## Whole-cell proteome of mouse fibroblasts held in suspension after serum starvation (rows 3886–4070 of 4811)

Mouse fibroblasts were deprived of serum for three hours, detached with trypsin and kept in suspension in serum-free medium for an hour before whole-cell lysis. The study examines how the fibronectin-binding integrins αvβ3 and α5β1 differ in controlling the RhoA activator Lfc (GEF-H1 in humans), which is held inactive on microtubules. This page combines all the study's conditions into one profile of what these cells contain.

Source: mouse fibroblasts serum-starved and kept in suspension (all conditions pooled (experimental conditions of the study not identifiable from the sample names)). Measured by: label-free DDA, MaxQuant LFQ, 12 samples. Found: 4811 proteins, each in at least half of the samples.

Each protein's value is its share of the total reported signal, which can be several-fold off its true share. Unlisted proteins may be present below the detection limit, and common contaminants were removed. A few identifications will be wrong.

| gene | accession | protein | share (ppm) | seen in |
| --- | --- | --- | --- | --- |
| Steap1 | Q9CWR7 | STEAP1 protein | 6.7 | 10/12 |
| Cog4 | Q8R1U1 | Conserved oligomeric Golgi complex subunit 4 | 6.7 | 11/12 |
| Pigk | Q9CXY9 | GPI-anchor transamidase | 6.7 | 10/12 |
| Copz2 | Q9JHH9 | Coatomer subunit zeta-2 | 6.7 | 10/12 |
| Clybl | Q8R4N0 | Citramalyl-CoA lyase, mitochondrial | 6.7 | 11/12 |
| Vps52 | Q8C754 | Vacuolar protein sorting-associated protein 52 homolog | 6.7 | 12/12 |
| Arfrp1 | Q8BXL7 | ADP-ribosylation factor-related protein 1 | 6.7 | 12/12 |
| Rras | P10833 | Ras-related protein R-Ras | 6.7 | 10/12 |
| Pkd2 | O35245 | Polycystin-2 | 6.7 | 9/12 |
| Rabep1 | O35551 | Rab GTPase-binding effector protein 1 | 6.7 | 10/12 |
| Aldh4a1 | Q8CHT0 | Delta-1-pyrroline-5-carboxylate dehydrogenase, mitochondrial | 6.7 | 7/12 |
| Dnttip1 | Q99LB0 | Deoxynucleotidyltransferase terminal-interacting protein 1 | 6.7 | 11/12 |
| Plekhf1 | Q3TB82 | Pleckstrin homology domain-containing family F member 1 | 6.7 | 11/12 |
| Tab1 | Q8CF89 | TGF-beta-activated kinase 1 and MAP3K7-binding protein 1 | 6.7 | 11/12 |
| Dapk3 | O54784 | Death-associated protein kinase 3 | 6.7 | 11/12 |
| Dgke | Q9R1C6 | Diacylglycerol kinase epsilon | 6.7 | 11/12 |
| Hsd17b11 | Q9EQ06 | Estradiol 17-beta-dehydrogenase 11 | 6.6 | 9/12 |
| Aven | Q9D9K3 | Cell death regulator Aven | 6.6 | 7/12 |
| Tle3 | Q08122 | Transducin-like enhancer protein 3 | 6.6 | 9/12 |
| Eml3 | Q8VC03 | Echinoderm microtubule-associated protein-like 3 | 6.6 | 11/12 |
| Prps2 | Q9CS42 | Ribose-phosphate pyrophosphokinase 2 | 6.6 | 9/12 |
| Ankzf1 | Q80UU1 | tRNA endonuclease ANKZF1 | 6.6 | 10/12 |
| Cd34 | Q64314 | Hematopoietic progenitor cell antigen CD34 | 6.6 | 9/12 |
| Ahdc1 | Q6PAL7 | Transcription factor Gibbin | 6.6 | 10/12 |
| Znhit6 | Q3UFB2 | Box C/D snoRNA protein 1 | 6.6 | 10/12 |
| Dcaf1 | Q80TR8 | DDB1- and CUL4-associated factor 1 | 6.6 | 12/12 |
| Ddrgk1 | Q80WW9 | DDRGK domain-containing protein 1 | 6.6 | 10/12 |
| Rexo4 | Q6PAQ4 | RNA exonuclease 4 | 6.5 | 12/12 |
| Fhip2a | Q8CDM8 | FHF complex subunit HOOK interacting protein 2A | 6.5 | 11/12 |
| Slc9a1 | Q61165 | Sodium/hydrogen exchanger 1 | 6.5 | 10/12 |
| Runx2 | Q08775 | Runt-related transcription factor 2 | 6.5 | 10/12 |
| Vps72 | Q62481 | Vacuolar protein sorting-associated protein 72 homolog | 6.5 | 10/12 |
| Foxp4 | Q9DBY0 | Forkhead box protein P4 | 6.5 | 11/12 |
| Frmd4a | Q8BIE6 | FERM domain-containing protein 4A | 6.5 | 10/12 |
| Brd8 | Q8R3B7 | Bromodomain-containing protein 8 | 6.5 | 9/12 |
| Polr3c | Q9D483 | DNA-directed RNA polymerase III subunit RPC3 | 6.5 | 10/12 |
| Chchd1 | Q9CQA6 | Small ribosomal subunit protein mS37 | 6.5 | 9/12 |
| Tmx4 | Q8C0L0 | Thioredoxin-related transmembrane protein 4 | 6.5 | 10/12 |
| Macrod1 | Q922B1 | ADP-ribose glycohydrolase MACROD1 | 6.4 | 12/12 |
| Prune2 | Q52KR3 | Protein prune homolog 2 | 6.4 | 11/12 |
| Aldh5a1 | Q8BWF0 | Succinate-semialdehyde dehydrogenase, mitochondrial | 6.4 | 9/12 |
| Ttc21b | Q0HA38 | Tetratricopeptide repeat protein 21B | 6.4 | 8/12 |
| Cog5 | Q8C0L8 | Conserved oligomeric Golgi complex subunit 5 | 6.4 | 12/12 |
| Man1a2 | P39098 | Mannosyl-oligosaccharide 1,2-alpha-mannosidase IB | 6.4 | 10/12 |
| Itch | Q8C863 | E3 ubiquitin-protein ligase Itchy | 6.4 | 10/12 |
| Trio | Q0KL02 | Triple functional domain protein | 6.4 | 10/12 |
| Lrrc8c | Q8R502 | Volume-regulated anion channel subunit LRRC8C | 6.4 | 12/12 |
| Gpatch8 | A2A6A1 | G patch domain-containing protein 8 | 6.4 | 9/12 |
| Srp9 | P49962 | Signal recognition particle 9 kDa protein | 6.4 | 8/12 |
| Sorbs3 | Q9R1Z8 | Vinexin | 6.4 | 12/12 |
| Gne | Q91WG8 | Bifunctional UDP-N-acetylglucosamine 2-epimerase/N-acetylmannosamine kinase | 6.4 | 10/12 |
| Akt2 | Q60823 | RAC-beta serine/threonine-protein kinase | 6.4 | 9/12 |
| Carnmt1 | Q80UY1 | Carnosine N-methyltransferase | 6.3 | 9/12 |
| Isy1 | Q69ZQ2 | Pre-mRNA-splicing factor ISY1 homolog | 6.3 | 8/12 |
| Rab5b | P61021 | Ras-related protein Rab-5B | 6.3 | 7/12 |
| Ino80 | Q6ZPV2 | Chromatin-remodeling ATPase INO80 | 6.3 | 7/12 |
| Tonsl | Q6NZL6 | Tonsoku-like protein | 6.3 | 8/12 |
| Ttc3 | O88196 | E3 ubiquitin-protein ligase TTC3 | 6.3 | 11/12 |
| Casc3 | Q8K3W3 | Protein CASC3 | 6.3 | 11/12 |
| Wdr90 | Q6ZPG2 | WD repeat-containing protein 90 | 6.3 | 11/12 |
| Mtnd5 | P03921 | NADH-ubiquinone oxidoreductase chain 5 | 6.2 | 11/12 |
| Rgl3 | Q3UYI5 | Ral guanine nucleotide dissociation stimulator-like 3 | 6.2 | 11/12 |
| Mcc | G3UW40 | Mutated in colorectal cancers | 6.2 | 7/12 |
| Cxcl12 | P40224 | Stromal cell-derived factor 1 | 6.2 | 8/12 |
| Washc1 | Q8VDD8 | WASH complex subunit 1 | 6.2 | 12/12 |
| Fnbp1 | Q80TY0 | Formin-binding protein 1 | 6.2 | 10/12 |
| Cnot4 | Q8BT14 | CCR4-NOT transcription complex subunit 4 | 6.2 | 10/12 |
| Mettl13 | Q91YR5 | eEF1A lysine and N-terminal methyltransferase | 6.2 | 11/12 |
| Pias1 | O88907 | E3 SUMO-protein ligase PIAS1 | 6.2 | 11/12 |
| Knstrn | Q9D9Z1 | Small kinetochore-associated protein | 6.2 | 8/12 |
| Ppp2r5b | Q6PD28 | Serine/threonine-protein phosphatase 2A 56 kDa regulatory subunit beta isoform | 6.2 | 11/12 |
| Snf8 | Q9CZ28 | Vacuolar-sorting protein SNF8 | 6.2 | 10/12 |
| Yeats2 | Q3TUF7 | YEATS domain-containing protein 2 | 6.2 | 11/12 |
| Arrb1 | Q8BWG8 | Beta-arrestin-1 | 6.1 | 9/12 |
| Vps13a | Q5H8C4 | Intermembrane lipid transfer protein VPS13A | 6.1 | 9/12 |
| Gnpat | P98192 | Dihydroxyacetone phosphate acyltransferase | 6.1 | 11/12 |
| Fbxl18 | F8VQK6 | F-box and leucine-rich repeat protein 18 | 6.1 | 7/12 |
| Eps8 | Q08509 | Epidermal growth factor receptor kinase substrate 8 | 6.1 | 12/12 |
| Ssu72 | Q9CY97 | RNA polymerase II subunit A C-terminal domain phosphatase SSU72 | 6.1 | 11/12 |
| Prkd3 | Q8K1Y2 | Serine/threonine-protein kinase D3 | 6.1 | 11/12 |
| Med8 | Q9D7W5 | Mediator of RNA polymerase II transcription subunit 8 | 6.1 | 10/12 |
| Smg6 | P61406 | Telomerase-binding protein EST1A | 6.1 | 12/12 |
| Otulin | Q3UCV8 | Ubiquitin thioesterase otulin | 6 | 10/12 |
| Leng8 | Q8CBY3 | Leukocyte receptor cluster member 8 homolog | 6 | 9/12 |
| Ptpra | P18052 | Receptor-type tyrosine-protein phosphatase alpha | 6 | 10/12 |
| Podxl | Q9R0M4 | Podocalyxin | 6 | 10/12 |
| Gpat3 | Q8C0N2 | Glycerol-3-phosphate acyltransferase 3 | 6 | 12/12 |
| Bgn | P28653 | Biglycan | 6 | 9/12 |
| Vps36 | Q91XD6 | Vacuolar protein-sorting-associated protein 36 | 6 | 10/12 |
| Ahcyl2 | Q68FL4 | Putative adenosylhomocysteinase 3 | 6 | 7/12 |
| Notch2 | O35516 | Neurogenic locus notch homolog protein 2 | 6 | 8/12 |
| Sp2 | Q9D2H6 | Transcription factor Sp2 | 6 | 11/12 |
| Foxk2 | Q3UCQ1 | Forkhead box protein K2 | 6 | 11/12 |
| Mvk | Q9R008 | Mevalonate kinase | 6 | 6/12 |
| Kdm5a | Q3UXZ9 | Lysine-specific demethylase 5A | 6 | 9/12 |
| Zdhhc13 | Q9CWU2 | Palmitoyltransferase ZDHHC13 | 6 | 11/12 |
| Mcrs1 | Q99L90 | Microspherule protein 1 | 6 | 12/12 |
| Hirip3 | Q8BLH7 | HIRA-interacting protein 3 | 5.9 | 11/12 |
| Med19 | Q8C1S0 | Mediator of RNA polymerase II transcription subunit 19 | 5.9 | 7/12 |
| Psmb10 | O35955 | Proteasome subunit beta type-10 | 5.9 | 8/12 |
| Slc6a6 | O35316 | Sodium- and chloride-dependent taurine transporter | 5.9 | 6/12 |
| Pelo | Q80X73 | Protein pelota homolog | 5.9 | 11/12 |
| Rraga/Rragb | Q80X95 | Ras-related GTP-binding protein A | 5.9 | 9/12 |
| Dnajb6 | O54946 | DnaJ homolog subfamily B member 6 | 5.9 | 12/12 |
| Rnaset2b/Rnaset2a | C0HKG6 | Ribonuclease T2-B | 5.9 | 9/12 |
| Obscn | A2AAJ9 | Obscurin | 5.9 | 8/12 |
| Wdfy1 | E9Q4P1 | WD repeat and FYVE domain-containing protein 1 | 5.9 | 12/12 |
| Akap13 | E9Q394 | A-kinase anchor protein 13 | 5.9 | 9/12 |
| Dph5 | Q9CWQ0 | Diphthine methyl ester synthase | 5.9 | 10/12 |
| Ifit2 | Q64112 | Interferon-induced protein with tetratricopeptide repeats 2 | 5.8 | 11/12 |
| Atp2b3 | Q8C048 | Calcium-transporting ATPase | 5.8 | 9/12 |
| Wdr81 | Q5ND34 | WD repeat-containing protein 81 | 5.8 | 12/12 |
| Vezf1 | Q5SXC4 | Vascular endothelial zinc finger 1 | 5.8 | 11/12 |
| Cog1 | Q9Z160 | Conserved oligomeric Golgi complex subunit 1 | 5.8 | 10/12 |
| Tmem65 | Q4VAE3 | Transmembrane protein 65 | 5.8 | 10/12 |
| Trappc4 | Q9ES56 | Trafficking protein particle complex subunit 4 | 5.8 | 9/12 |
| Dusp9 | Q7TNL7 | Dual specificity protein phosphatase | 5.8 | 10/12 |
| Commd10 | Q8JZY2 | COMM domain-containing protein 10 | 5.8 | 12/12 |
| Fastkd5 | Q7TMV3 | FAST kinase domain-containing protein 5, mitochondrial | 5.8 | 12/12 |
| D8Ertd738e | Q8R1F0 | Leydig cell tumor 10 kDa protein homolog | 5.8 | 7/12 |
| Polr1e | Q8K202 | DNA-directed RNA polymerase I subunit RPA49 | 5.8 | 11/12 |
| Mtmr3 | Q8K296 | Phosphatidylinositol-3,5-bisphosphate 3-phosphatase MTMR3 | 5.7 | 9/12 |
| Gbp7 | Q91Z40 | Guanylate-binding protein 7 | 5.7 | 10/12 |
| Zdhhc5 | Q8VDZ4 | Palmitoyltransferase ZDHHC5 | 5.7 | 10/12 |
| Ankrd13a | Q80UP5 | Ankyrin repeat domain-containing protein 13A | 5.7 | 9/12 |
| Unc80 | Q8BLN6 | Protein unc-80 homolog | 5.7 | 9/12 |
| Maip1 | Q8BHE8 | m-AAA protease-interacting protein 1, mitochondrial | 5.7 | 10/12 |
| Mapkapk2 | P49138 | MAP kinase-activated protein kinase 2 | 5.7 | 10/12 |
| Glmp | Q9JHJ3 | Glycosylated lysosomal membrane protein | 5.6 | 11/12 |
| Sass6 | Q80UK7 | Spindle assembly abnormal protein 6 homolog | 5.6 | 10/12 |
| Prmt9 | Q3U3W5 | Protein arginine N-methyltransferase 9 | 5.6 | 7/12 |
| Brd7 | O88665 | Bromodomain-containing protein 7 | 5.6 | 8/12 |
| Nom1 | Q3UFM5 | Nucleolar MIF4G domain-containing protein 1 | 5.6 | 9/12 |
| Gatm | Q9D964 | Glycine amidinotransferase, mitochondrial | 5.6 | 8/12 |
| Ctu1 | Q99J10 | Cytoplasmic tRNA 2-thiolation protein 1 | 5.6 | 9/12 |
| Ptcd1 | Q8C2E4 | Pentatricopeptide repeat-containing protein 1, mitochondrial | 5.6 | 10/12 |
| Timm17a | Q9Z0V8 | Mitochondrial import inner membrane translocase subunit Tim17-A | 5.6 | 9/12 |
| Smc5 | Q8CG46 | Structural maintenance of chromosomes protein 5 | 5.6 | 12/12 |
| Echdc3 | Q9D7J9 | Enoyl-CoA hydratase domain-containing protein 3, mitochondrial | 5.6 | 9/12 |
| Fbxo38 | Q8BMI0 | F-box only protein 38 | 5.6 | 10/12 |
| Stk4 | Q9JI11 | Serine/threonine-protein kinase 4 | 5.5 | 12/12 |
| Cyth3 | O08967 | Cytohesin-3 | 5.5 | 10/12 |
| Rab8b | P61028 | Ras-related protein Rab-8B | 5.5 | 6/12 |
| Elp5 | Q99L85 | Elongator complex protein 5 | 5.5 | 10/12 |
| Gmppa | Q922H4 | Mannose-1-phosphate guanylyltransferase regulatory subunit alpha | 5.5 | 10/12 |
| Pank4 | Q80YV4 | 4'-phosphopantetheine phosphatase | 5.5 | 9/12 |
| Mtres1 | Q9CQF4 | Mitochondrial transcription rescue factor 1 | 5.5 | 8/12 |
| Dvl2 | Q60838 | Segment polarity protein dishevelled homolog DVL-2 | 5.5 | 12/12 |
| Med30 | Q9CQI9 | Mediator of RNA polymerase II transcription subunit 30 | 5.5 | 12/12 |
| Psmg4 | P0C7N9 | Proteasome assembly chaperone 4 | 5.5 | 12/12 |
| Arhgef18 | Q6P9R4 | Rho guanine nucleotide exchange factor 18 | 5.5 | 11/12 |
| Znf428 | Q8C1M2 | Zinc finger protein 428 | 5.5 | 10/12 |
| Polr3a | B2RXC6 | DNA-directed RNA polymerase | 5.5 | 8/12 |
| Hira | Q61666 | Protein HIRA | 5.5 | 9/12 |
| Rabgef1 | Q9JM13 | Rab5 GDP/GTP exchange factor | 5.5 | 11/12 |
| Pon3 | Q62087 | Serum paraoxonase/lactonase 3 | 5.4 | 8/12 |
| Rimoc1 | Q8BR90 | RAB7A-interacting MON1-CCZ1 complex subunit 1 | 5.4 | 10/12 |
| Tpgs1 | Q99MS8 | Tubulin polyglutamylase complex subunit 1 | 5.4 | 8/12 |
| Galnt2 | Q6PB93 | Polypeptide N-acetylgalactosaminyltransferase 2 | 5.4 | 11/12 |
| Ahsa2 | Q8N9S3 | Activator of 90 kDa heat shock protein ATPase homolog 2 | 5.4 | 9/12 |
| Ifrd1 | P19182 | Interferon-related developmental regulator 1 | 5.4 | 7/12 |
| Med29 | Q9DB91 | Mediator of RNA polymerase II transcription subunit 29 | 5.4 | 12/12 |
| Gsdme | Q9Z2D3 | Gasdermin-E | 5.4 | 9/12 |
| Cdk13 | Q69ZA1 | Cyclin-dependent kinase 13 | 5.4 | 11/12 |
| Serpinb6b | O08804 | NK13 | 5.4 | 11/12 |
| Rasl11a | Q6IMB1 | Ras-like protein family member 11A | 5.4 | 8/12 |
| Hras | Q61411 | GTPase HRas | 5.3 | 9/12 |
| Decr2 | Q9WV68 | Peroxisomal 2,4-dienoyl-CoA reductase [(3E)-enoyl-CoA-producing] | 5.3 | 10/12 |
| Spen | Q62504 | Msx2-interacting protein | 5.3 | 7/12 |
| Chrac1 | Q9JKP8 | Chromatin accessibility complex protein 1 | 5.3 | 10/12 |
| Csad | Q9DBE0 | Cysteine sulfinic acid decarboxylase | 5.3 | 11/12 |
| Gpn3 | Q9D3W4 | GPN-loop GTPase 3 | 5.3 | 10/12 |
| Capn8 | Q91VA3 | Calpain-8 | 5.3 | 7/12 |
| Rad51 | Q08297 | DNA repair protein RAD51 homolog 1 | 5.3 | 10/12 |
| Amotl2 | Q8K371 | Angiomotin-like protein 2 | 5.3 | 8/12 |
| Nup42 | Q8CIC2 | Nucleoporin NUP42 | 5.3 | 7/12 |
| Aebp1 | Q640N1 | Adipocyte enhancer-binding protein 1 | 5.3 | 9/12 |
| Letmd1 | Q924L1 | LETM1 domain-containing protein 1 | 5.3 | 9/12 |
| Ccdc93 | Q7TQK5 | Coiled-coil domain-containing protein 93 | 5.3 | 10/12 |
| Srgap2 | Q91Z67 | SLIT-ROBO Rho GTPase-activating protein 2 | 5.3 | 11/12 |
| Hcfc2 | Q9D968 | Host cell factor 2 | 5.3 | 9/12 |
| Atf2 | P16951 | Cyclic AMP-dependent transcription factor ATF-2 | 5.2 | 10/12 |
| Cdkn2aipnl | Q9D211 | CDKN2AIP N-terminal-like protein | 5.2 | 9/12 |
| Mllt11 | P97783 | Protein AF1q | 5.2 | 12/12 |
| Carmil1 | Q6EDY6 | F-actin-uncapping protein LRRC16A | 5.2 | 10/12 |